== Small molecules in cecal contents of mice colonized with a six-member gut bacterial community including Clostridium sporogenes ==

Germ-free adult male Swiss Webster mice were colonized with six human gut bacteria, the five-member community of Bacteroides thetaiotaomicron, Collinsella aerofaciens, Eubacterium rectale, Parabacteroides distasonis and Edwardsiella tarda plus Clostridium sporogenes, and kept four weeks on chow. Cecal contents were sampled at several sections per cecum. C. sporogenes ferments amino acids in pairs (Stickland fermentation) and converts tryptophan to indolepropionic acid.

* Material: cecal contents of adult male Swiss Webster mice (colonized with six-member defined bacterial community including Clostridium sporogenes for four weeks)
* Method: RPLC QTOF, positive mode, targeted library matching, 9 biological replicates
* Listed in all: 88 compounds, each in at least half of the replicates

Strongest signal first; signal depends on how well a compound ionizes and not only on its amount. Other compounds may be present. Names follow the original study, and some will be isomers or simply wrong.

rank	molecule	seen in
1	Phenylalanine	9/9
2	Glutamic acid or N-Methyl-aspartic acid	9/9
3	Creatinine	9/9
4	Tyrosine	9/9
5	Methionine	9/9
6	5-Aminopentanoic acid or Valine	9/9
7	Proline	9/9
8	Methylnicotinic acid	9/9
9	Nicotinic acid or Picolinic acid	9/9
10	Arginine	9/9
11	Tryptophan	9/9
12	Creatine	9/9
13	Pyroglutamic acid	9/9
14	Citrulline	9/9
15	Aspartic acid	9/9
16	O-Acetylserine	9/9
17	1-Aminocyclopropane-1-carboxylic acid	9/9
18	Glycerophosphocholine	9/9
19	Lysine	9/9
20	Cadaverine	9/9
21	Serine	9/9
22	Betaine	9/9
23	Pantothenic acid	9/9
24	Carnitine	9/9
25	5'-Methylthioadenosine	9/9
26	Inosine	9/9
27	Guanosine	9/9
28	Palmitic acid	9/9
29	Deoxycarnitine	9/9
30	Sphinganine	9/9
31	Uracil	9/9
32	N-Acetylmethionine	9/9
33	Urocanic acid	9/9
34	Methyl indole-3-acetate	9/9
35	N6,N6,N6-Trimethyllysine	9/9
36	Allantoin	9/9
37	N-Acetylputrescine	9/9
38	Pyridoxamine	9/9
39	Cinnamoylglycine	9/9
40	N-Acetylglutamic acid	9/9
41	Cytidine	9/9
42	1-Methyladenosine	9/9
43	4-Guanidinobutanoic acid	9/9
44	Taurine	9/9
45	Kynurenic acid	9/9
46	Amino(4-hydroxycyclohexyl)acetic acid	9/9
47	Agmatine	9/9
48	Indolepropionic acid	9/9
49	Ferulic acid	9/9
50	Galactitol or Mannitol	9/9
51	Homocitrulline	9/9
52	Adenosine	9/9
53	Trigonelline	9/9
54	N-Acetylasparagine	9/9
55	Dihydrouracil	9/9
56	Syringic acid	9/9
57	Pyridoxine	9/9
58	3-Hydroxy-2-methyl-4-pyrone	9/9
59	Deoxycytidine	9/9
60	Uridine	9/9
61	Hexosamine	9/9
62	2-Aminoadipic acid	9/9
63	1,5,6,7-Tetrahydro-4H-indol-4-one	9/9
64	4-Pyridoxic acid	9/9
65	1-Methylnicotinamide	9/9
66	Thymidine	9/9
67	Propyl gallate	9/9
68	4-Hydroxyphenylacetic acid	9/9
69	Thymine	9/9
70	Rhamnose or Fucose	9/9
71	3-Methyladenine	9/9
72	Xanthurenic acid	9/9
73	5-Hydroxytryptophan	9/9
74	Azelaic acid	9/9
75	Gluconolactone or Gulonic acid gamma-lactone	9/9
76	p-Coumaric acid	9/9
77	Hexose	9/9
78	Pentadecanoic acid	9/9
79	Adenine	9/9
80	Isovalerylglycine	9/9
81	Fumaric acid	9/9
82	Acetylcarnitine	9/9
83	dAMP	8/9
84	MG 14:0	9/9
85	Tyramine	9/9
86	Hydroxyphenyllactic acid	9/9
87	Gallic acid	9/9
88	Citric acid	7/9

Proline ranks far lower here than in cecal contents of germ-free mice, while 5-aminopentanoic acid or valine ranks high, in line with Stickland reduction of proline to 5-aminovalerate by C. sporogenes. Indolepropionic acid, a known C. sporogenes product of tryptophan, is present. The 5-aminopentanoic acid and valine signals cannot be told apart by this method.